RPS3, Small ribosomal subunit protein uS3 in Sus scrofa [Q0Z8U2]

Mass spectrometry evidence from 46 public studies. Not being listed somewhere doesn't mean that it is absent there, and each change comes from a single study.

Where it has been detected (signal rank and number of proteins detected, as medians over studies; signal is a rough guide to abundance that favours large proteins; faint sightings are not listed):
• pituitary gland | rank 52 of 6400 (1 study)
• pancreas | rank 60 of 6500 (2 studies, 27 to 92)
• IPEC-J2 cells (Sus scrofa with Salmonella enterica) | rank 38 of 2100 (1 study)
• IPEC-J2 cells | rank 38 of 2000 (1 study)
• pancreatic ductal organoids | rank 82 of 8300 (1 study)
• granulosa cells | rank 110 of 3700 (2 studies, 98 to 130)
• bladder urothelium | rank 62 of 490 (1 study)
• jejunum (Sus scrofa domesticus with Porcine epidemic diarrhea virus) | rank 100 of 1300 (1 study)
• cecum | rank 180 of 3500 (1 study)
• stomach pylorus | rank 170 of 3000 (1 study)
• anterior pituitary cells | rank 260 of 6400 (1 study)
• longissimus dorsi muscle | rank 230 of 5100 (1 study)
• muscle satellite cells | rank 180 of 2700 (1 study)
• liver | rank 210 of 3700 (2 studies, 67 to 360)
• small intestine submucosa | rank 130 of 1300 (1 study)
• distal colon | rank 210 of 3200 (1 study)
• jejunum | rank 130 of 1300 (1 study)
• stomach fundus | rank 180 of 2400 (1 study)
• kidney | rank 220 of 3300 (1 study)
• mandibular alveolar bone | rank 76 of 400 (1 study)
• lung | rank 260 of 4200 (2 studies, 180 to 330)
• lung | rank 270 of 4600 (1 study)
• adenohypophysis | rank 210 of 2600 (1 study)
• jejunum | rank 250 of 3500 (1 study)
• endometrium | rank 310 of 5100 (1 study)
• articular cartilage | rank 100 of 520 (1 study)
• airway leukocytes | rank 220 of 2400 (1 study)
• proximal colon | rank 270 of 3500 (1 study)
• maxillary alveolar bone | rank 100 of 430 (1 study)
• lung upper lobe | rank 270 of 2900 (1 study)
• duodenum | rank 310 of 3500 (1 study)
• lung lower lobe | rank 300 of 3200 (1 study)
• skeletal muscle (upper arm) | rank 230 of 1600 (1 study)
• skeletal muscle (thigh) | rank 250 of 1700 (1 study)
• peripheral blood mononuclear cells | rank 320 of 2800 (1 study)
• ileum | rank 370 of 3300 (1 study)
• breast | rank 300 of 2200 (1 study)
• feces (microbial community with Sus scrofa domesticus) | rank 84 of 160 (1 study)
• skeletal muscle | rank 330 of 2100 (3 studies, 320 to 430)
• right atrium | rank 520 of 5200 (1 study)
• left ventricle | rank 560 of 5000 (1 study)
• left atrium | rank 590 of 5200 (1 study)
• vocal fold | rank 360 of 1600 (1 study)
• artery | rank 430 of 2100 (1 study)
• heart | rank 400 of 1700 (3 studies, 350 to 520)
• liver | rank 370 of 1500 (1 study)
• right ventricle | rank 690 of 5000 (1 study)
• caudate nucleus | rank 700 of 5100 (1 study)
• retina | rank 270 of 650 (1 study)
• cerebral cortex | rank 730 of 4600 (1 study)
• heart | rank 400 of 1400 (1 study)
• triceps brachii muscle | rank 360 of 950 (1 study)
• biceps femoris muscle | rank 360 of 910 (1 study)
• heart left ventricle | rank 720 of 2400 (2 studies, 670 to 760)
• oocytes | rank 770 of 1700 (1 study)
• glomerulus | rank 720 of 1400 (1 study)
• fermented sausage (Sus scrofa with Lactococcus lactis) | rank 1200 of 1900 (1 study)

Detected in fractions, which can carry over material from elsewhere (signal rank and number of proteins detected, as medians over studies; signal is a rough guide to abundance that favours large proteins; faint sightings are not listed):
• liver, microsomes | rank 42 of 1600 (1 study)
• liver, microsomes | rank 78 of 1000 (2 studies, 60 to 97)
• small intestine, extracellular matrix | rank 110 of 700 (1 study)
• stomach, extracellular matrix | rank 120 of 560 (1 study)
• artery, decellularized extracellular matrix | rank 330 of 2400 (1 study)
• gastric parietal cells, tubulovesicles | rank 340 of 2400 (1 study)
• small intestine, decellularized extracellular matrix | rank 210 of 730 (1 study)
• breast, decellularized extracellular matrix | rank 280 of 1300 (1 study)
• gastric parietal cells, stimulation-associated vesicles | rank 480 of 2400 (1 study)

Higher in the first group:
• liver microsomes of Göttingen minipigs; postnatal day 7 vs adult: 1.8× (n=4)
• liver microsomes of Göttingen minipigs; postnatal day 3 vs adult: 2.1× (n=4)
• liver microsomes of Göttingen minipigs; postnatal day 1 vs adult: 2.3× (n=4)
• liver microsomes of Göttingen minipigs; gestational day 108 vs adult: 2.2× (n=4)
• skeletal muscle of domestic pigs; DMD exon 52 deletion vs wild type, 4 months old: 1.7× (n=4)